**TRIM33 Tripartite motif containing 33 in Gallus gallus [F1P5H8]**

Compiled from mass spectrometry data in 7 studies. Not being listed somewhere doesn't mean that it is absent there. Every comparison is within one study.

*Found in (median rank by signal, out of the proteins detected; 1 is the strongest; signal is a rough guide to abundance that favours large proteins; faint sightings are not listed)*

  midbrain — rank 1600 of 5800 (1 study)
  DT40 cells — rank 1600 of 5100 (2 studies)
  bursa of Fabricius (Gallus gallus with Reticuloendotheliosis virus) — rank 2000 of 5600 (1 study)
  chondrogenic micromass culture — rank 3600 of 5900 (1 study)

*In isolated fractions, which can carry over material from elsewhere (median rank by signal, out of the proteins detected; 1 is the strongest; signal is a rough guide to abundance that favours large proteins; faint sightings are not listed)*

  DT40 cells, chromatin — rank 540 of 4200 (1 study)

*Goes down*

  day 15 vs day 1 of chondrogenic culture, in chondrogenic micromass cultures from chicken embryonic limb bud chondroprogenitor cells: 2.3× (n=3)
  day 6 vs day 1 of chondrogenic culture, in chondrogenic micromass cultures from chicken embryonic limb bud chondroprogenitor cells: 2.7× (n=3)

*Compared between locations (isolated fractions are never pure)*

  migrasomes (collagen) vs cell body, in Gallus gallus embryo cells: 1.6× lower (n=3)
  migrasomes (trypsin) vs cell body, in Gallus gallus embryo cells: 1.5× lower (n=2)

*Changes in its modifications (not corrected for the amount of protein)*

  S1070 phosphorylation (F1P5H8): 4 h incubation at 37.8 °C vs diapause, in chicken embryos (blastoderm): 1.5× higher (n=3)
  T1067+S1070 phosphorylation (F1P5H8): diapause (cold storage at 16 °C for about a week) vs fresh, in chicken embryos (blastoderm): 1.3× higher (n=3)